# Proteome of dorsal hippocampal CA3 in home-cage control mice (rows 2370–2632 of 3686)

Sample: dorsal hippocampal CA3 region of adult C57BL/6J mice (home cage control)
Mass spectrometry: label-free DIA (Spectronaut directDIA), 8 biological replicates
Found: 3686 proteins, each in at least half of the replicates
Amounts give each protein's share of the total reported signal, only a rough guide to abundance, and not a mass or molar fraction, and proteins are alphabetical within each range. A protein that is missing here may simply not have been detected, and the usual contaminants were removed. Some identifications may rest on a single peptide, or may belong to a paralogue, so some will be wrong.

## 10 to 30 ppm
Aarsd1 (Alanyl-tRNA editing protein Aarsd1); Abcb7 (Iron-sulfur clusters transporter ABCB7, mitochondrial); Abl2 (Tyrosine-protein kinase ABL2); Abraxas2 (BRISC complex subunit Abraxas 2); Acaca (Acetyl-CoA carboxylase 1); Acin1 (Apoptotic chromatin condensation inducer in the nucleus); Acp6 (Lysophosphatidic acid phosphatase type 6); Acsl4 (Long-chain-fatty-acid--CoA ligase 4); Adgrl3 (Adhesion G protein-coupled receptor L3); Ado (2-aminoethanethiol dioxygenase); Adsl (Adenylosuccinate lyase); Aldh18a1 (Delta-1-pyrroline-5-carboxylate synthase); Anp32b (Acidic leucine-rich nuclear phosphoprotein 32 family member B); Anp32e (Acidic leucine-rich nuclear phosphoprotein 32 family member E); Apba2 (Amyloid-beta A4 precursor protein-binding family A member 2); Apool (MICOS complex subunit Mic27); Arl1 (ADP-ribosylation factor-like protein 1); Arl15 (ADP-ribosylation factor-like protein 15); Arl2 (ADP-ribosylation factor-like protein 2).
Armt1 (Damage-control phosphatase ARMT1); Asap1 (Arf-GAP with SH3 domain, ANK repeat and PH domain-containing protein 1); Ate1 (Arginyl-tRNA--protein transferase 1); Atg4b (Cysteine protease ATG4B); Atxn2l (Ataxin-2-like protein); Bag5 (BAG family molecular chaperone regulator 5); Banf1 (Barrier-to-autointegration factor); Bcap31 (B-cell receptor-associated protein 31); Bclaf1 (Bcl-2-associated transcription factor 1); Bpgm (Bisphosphoglycerate mutase); Brinp1 (BMP/retinoic acid-inducible neural-specific protein 1); Cacna1a (Voltage-dependent P/Q-type calcium channel subunit alpha-1A); Cacnb3 (Voltage-dependent L-type calcium channel subunit beta-3); Cadps2 (Calcium-dependent secretion activator 2); Carm1 (Histone-arginine methyltransferase CARM1); Cars1 (Cysteine--tRNA ligase, cytoplasmic); Ccdc22 (Coiled-coil domain-containing protein 22); Ccdc47 (PAT complex subunit CCDC47); Ccz1 (Vacuolar fusion protein CCZ1 homolog).
Cdc42bpa (Serine/threonine-protein kinase MRCK alpha); Cdc42se2 (CDC42 small effector protein 2); Cdh11 (Cadherin-11); Cdk14 (Cyclin-dependent kinase 14); Cfap36 (Cilia- and flagella-associated protein 36); Chmp7 (Charged multivesicular body protein 7); Clstn1 (Calsyntenin-1); Clvs2 (Clavesin-2); Cnih2 (Protein cornichon homolog 2); Cnnm2 (Metal transporter CNNM2); Cnr1 (Cannabinoid receptor 1); Copg2 (Coatomer subunit gamma-2); Crtac1 (Cartilage acidic protein 1); Cstb (Cystatin-B); Cstf3 (Cleavage stimulation factor subunit 3); Ctps1 (CTP synthase 1); Cx3cl1 (Fractalkine); Cyth2 (Cytohesin-2); Dagla (Diacylglycerol lipase-alpha).
Dcun1d3 (DCN1-like protein 3); Ddx19a (ATP-dependent RNA helicase DDX19A); Ddx46 (Probable ATP-dependent RNA helicase DDX46); Dip2b (Disco-interacting protein 2 homolog B); Dmd (Dystrophin); Dnajb1 (DnaJ homolog subfamily B member 1); Dnajc7 (DnaJ homolog subfamily C member 7); Dock9 (Dedicator of cytokinesis protein 9); Dst (Dystonin); Ech1 (Delta(3,5)-Delta(2,4)-dienoyl-CoA isomerase, mitochondrial); Eif3m (Eukaryotic translation initiation factor 3 subunit M); Endog (Endonuclease G, mitochondrial); Ephb2 (Ephrin type-B receptor 2); Eps15 (Epidermal growth factor receptor substrate 15); Exoc6b (Exocyst complex component 6B); F8a1 (40-kDa huntingtin-associated protein); Fabp7 (Fatty acid-binding protein, brain); FAM120A (Constitutive coactivator of PPAR-gamma-like protein 1); Fam234b (Protein FAM234B).
Fam98a (Protein FAM98A); Fkbp5 (Peptidyl-prolyl cis-trans isomerase FKBP5); Flii (Protein flightless-1 homolog); Flna (Filamin-A); Fmn2 (Formin-2); Fmnl1 (Formin-like protein 1); Fnbp1 (Formin-binding protein 1); Folh1 (Glutamate carboxypeptidase 2); Gaa (Lysosomal alpha-glucosidase); Galk2 (N-acetylgalactosamine kinase); Gbe1 (1,4-alpha-glucan-branching enzyme); Gclm (Glutamate--cysteine ligase regulatory subunit); Gfer (FAD-linked sulfhydryl oxidase ALR); Gipc1 (PDZ domain-containing protein GIPC1); Gmds (GDP-mannose 4,6 dehydratase); Gnb4 (Guanine nucleotide-binding protein subunit beta-4); Gnpda2 (Glucosamine-6-phosphate deaminase 2); Golt1b (Vesicle transport protein GOT1B); Gpc4 (Glypican-4).
Gpt2 (Alanine aminotransferase 2); Grcc10 (Protein C10); Grip1 (Glutamate receptor-interacting protein 1); Gtf2i (General transcription factor II-I); Hccs (Holocytochrome c-type synthase); Hcn2 (Potassium/sodium hyperpolarization-activated cyclic nucleotide-gated channel 2); Hid1 (Protein HID1); Hnrnpa0 (Heterogeneous nuclear ribonucleoprotein A0); Hnrnpul1 (Heterogeneous nuclear ribonucleoprotein U-like protein 1); Hpx (Hemopexin); Iglon5 (IgLON family member 5); Ilk (Scaffold protein ILK); Ipo9 (Importin-9); Itfg1 (T-cell immunomodulatory protein); Itgb1 (Integrin beta-1); Kcna4 (Potassium voltage-gated channel subfamily A member 4); Kcnip4 (Kv channel-interacting protein 4); Kif3a (Kinesin-like protein KIF3A); Kit (Mast/stem cell growth factor receptor Kit).
Lgi3 (Leucine-rich repeat LGI family member 3); Lnpep (Leucyl-cystinyl aminopeptidase); Lrpap1 (Alpha-2-macroglobulin receptor-associated protein); Lsm12 (Protein LSM12); Luc7l2 (Putative RNA-binding protein Luc7-like 2); Lysmd1 (LysM and putative peptidoglycan-binding domain-containing protein 1); Lzic (Protein LZIC); Macrod2 (ADP-ribose glycohydrolase MACROD2); Magi2 (Membrane-associated guanylate kinase, WW and PDZ domain-containing protein 2); Maip1 (m-AAA protease-interacting protein 1, mitochondrial); Map2k6 (Dual specificity mitogen-activated protein kinase kinase 6); Mapk8ip3 (C-Jun-amino-terminal kinase-interacting protein 3); Mapk9 (Mitogen-activated protein kinase 9); Mark1 (Serine/threonine-protein kinase MARK1); Mboat7 (Membrane-bound acylglycerophosphatidylinositol O-acyltransferase MBOAT7); Mcam (Cell surface glycoprotein MUC18); Mcee (Methylmalonyl-CoA epimerase, mitochondrial); Mcts1 (Malignant T-cell-amplified sequence 1); Mesd (LRP chaperone MESD).
Mgst3 (Glutathione S-transferase 3, mitochondrial); Mical3 ([F-actin]-monooxygenase MICAL3); Mlc1 (Membrane protein MLC1); Mon2 (Protein MON2 homolog); Mrps23 (Small ribosomal subunit protein mS23); Mrps5 (Small ribosomal subunit protein uS5m); Msra (Mitochondrial peptide methionine sulfoxide reductase); Mtap (S-methyl-5'-thioadenosine phosphorylase); Mtss2 (Protein MTSS 2); Mydgf (Myeloid-derived growth factor); Naa50 (N-alpha-acetyltransferase 50); Ndufaf2 (NADH dehydrogenase [ubiquinone] 1 alpha subcomplex assembly factor 2); Ndufaf4 (NADH dehydrogenase [ubiquinone] 1 alpha subcomplex assembly factor 4); Neo1 (Neogenin); Nol3 (Nucleolar protein 3); Nrbp1 (Nuclear receptor-binding protein); Nrbp2 (Nuclear receptor-binding protein 2); Nrp1 (Neuropilin-1); Nt5c2 (Cytosolic purine 5'-nucleotidase).
Nudt16 (U8 snoRNA-decapping enzyme); Nudt5 (ADP-sugar pyrophosphatase); Osbpl6 (Oxysterol-binding protein-related protein 6); Oscp1 (Protein OSCP1); Pdp1 ([Pyruvate dehydrogenase [acetyl-transferring]]-phosphatase 1, mitochondrial); Pex14 (Peroxisomal membrane protein PEX14); Phospho1 (Phosphoethanolamine/phosphocholine phosphatase); Pin1 (Peptidyl-prolyl cis-trans isomerase NIMA-interacting 1); Pip4p1 (Type 1 phosphatidylinositol 4,5-bisphosphate 4-phosphatase); Pitrm1 (Presequence protease, mitochondrial); Plin3 (Perilipin-3); Plxnb1 (Plexin-B1); Ppih (Peptidyl-prolyl cis-trans isomerase H); Ppp1r1b (Protein phosphatase 1 regulatory subunit 1B); Ppp1r2 (Protein phosphatase inhibitor 2); Ppp1r21 (Protein phosphatase 1 regulatory subunit 21); Ppp2r2c (Serine/threonine-protein phosphatase 2A 55 kDa regulatory subunit B gamma isoform); Ppp4r4 (Serine/threonine-protein phosphatase 4 regulatory subunit 4); Ppp6r3 (Serine/threonine-protein phosphatase 6 regulatory subunit 3).
Prickle2 (Prickle-like protein 2); Prkaa2 (5'-AMP-activated protein kinase catalytic subunit alpha-2); Prmt8 (Protein arginine N-methyltransferase 8); Prps2 (Ribose-phosphate pyrophosphokinase 2); Psme3 (Proteasome activator complex subunit 3); Psmf1 (Proteasome inhibitor PI31 subunit); Ptcd3 (Small ribosomal subunit protein mS39); Ptp4a2 (Protein tyrosine phosphatase type IVA 2); Ptpre (Receptor-type tyrosine-protein phosphatase epsilon); Ptprg (Receptor-type tyrosine-protein phosphatase gamma); Q91V76 (Ester hydrolase C11orf54 homolog); Qki (KH domain-containing RNA-binding protein QKI); Rab30 (Ras-related protein Rab-30); Rab4a (Ras-related protein Rab-4A); Rab8a (Ras-related protein Rab-8A); Rabl6 (Rab-like protein 6); Ranbp3 (Ran-binding protein 3); Rasgrf1 (Ras-specific guanine nucleotide-releasing factor 1); Rbm3 (RNA-binding protein 3).
Rcc1 (Regulator of chromosome condensation); Rmnd1 (Required for meiotic nuclear division protein 1 homolog); Rnf11 (RING finger protein 11); Rras (Ras-related protein R-Ras); Safb (Scaffold attachment factor B1); Sbds (Ribosome maturation protein SBDS); Scyl2 (SCY1-like protein 2); Sec61a1 (Protein transport protein Sec61 subunit alpha isoform 1); Selenbp1 (Methanethiol oxidase); Serinc5 (Serine incorporator 5); Sh2b1 (SH2B adapter protein 1); Skt (Sickle tail protein); Slc16a1 (Monocarboxylate transporter 1); Slc1a1 (Excitatory amino acid transporter 3); Slc25a20 (Mitochondrial carnitine/acylcarnitine carrier protein); Slc39a10 (Zinc transporter ZIP10); Slc39a12 (Zinc transporter ZIP12); Slc9a1 (Sodium/hydrogen exchanger 1); Smarce1 (SWI/SNF-related matrix-associated actin-dependent regulator of chromatin subfamily E member 1).
Snapin (SNARE-associated protein Snapin); Snrnp200 (U5 small nuclear ribonucleoprotein 200 kDa helicase); Snrpa1 (U2 small nuclear ribonucleoprotein A'); Snx6 (Sorting nexin-6); Sparcl1 (SPARC-like protein 1); Specc1 (Cytospin-B); Spock2 (Testican-2); Srp54 (Signal recognition particle subunit SRP54); Srsf10 (Serine/arginine-rich splicing factor 10); Srsf4 (Serine/arginine-rich splicing factor 4); Srsf5 (Serine/arginine-rich splicing factor 5); Ssbp1 (Single-stranded DNA-binding protein, mitochondrial); Stt3b (Dolichyl-diphosphooligosaccharide--protein glycosyltransferase subunit STT3B); Stx8 (Syntaxin-8); Stxbp6 (Syntaxin-binding protein 6); Svop (Synaptic vesicle 2-related protein); Syn3 (Synapsin-3); Tbc1d13 (TBC1 domain family member 13); Tbcel (Tubulin-specific chaperone cofactor E-like protein).
Tdrkh (Tudor and KH domain-containing protein); Timm10 (Mitochondrial import inner membrane translocase subunit Tim10); Timm8a1 (Mitochondrial import inner membrane translocase subunit Tim8 A); Tjp1 (Tight junction protein 1); Tjp2 (Tight junction protein 2); Tln1 (Talin-1); Tmod1 (Tropomodulin-1); Tmpo (Lamina-associated polypeptide 2, isoforms beta/delta/epsilon/gamma); Tnfaip8l3 (Tumor necrosis factor alpha-induced protein 8-like protein 3); Tomm20 (Mitochondrial import receptor subunit TOM20 homolog); Tomm40l (Mitochondrial import receptor subunit TOM40B); Trappc9 (Trafficking protein particle complex subunit 9); Trnt1 (CCA tRNA nucleotidyltransferase 1, mitochondrial); Trp53i11 (Tumor protein p53-inducible protein 11); Tspan9 (Tetraspanin-9); Txndc17 (Thioredoxin domain-containing protein 17); Uba6 (Ubiquitin-like modifier-activating enzyme 6); Ube2d1 (Ubiquitin-conjugating enzyme E2 D1); Ubqln4 (Ubiquilin-4).
Uchl3 (Ubiquitin carboxyl-terminal hydrolase isozyme L3); Urod (Uroporphyrinogen decarboxylase); Usp15 (Ubiquitin carboxyl-terminal hydrolase 15); Vamp3 (Vesicle-associated membrane protein 3); Vat1l (Synaptic vesicle membrane protein VAT-1 homolog-like); Vcam1 (Vascular cell adhesion protein 1); Vkorc1l1 (Vitamin K epoxide reductase complex subunit 1-like protein 1); Vps13a (Intermembrane lipid transfer protein VPS13A); Vta1 (Vacuolar protein sorting-associated protein VTA1 homolog); Wdr41 (WD repeat-containing protein 41); Wdr44 (WD repeat-containing protein 44); Wdr91 (WD repeat-containing protein 91); Xkr4 (XK-related protein 4); Zbtb18 (Zinc finger and BTB domain-containing protein 18); Zranb2 (Zinc finger Ran-binding domain-containing protein 2); Zyx (Zyxin).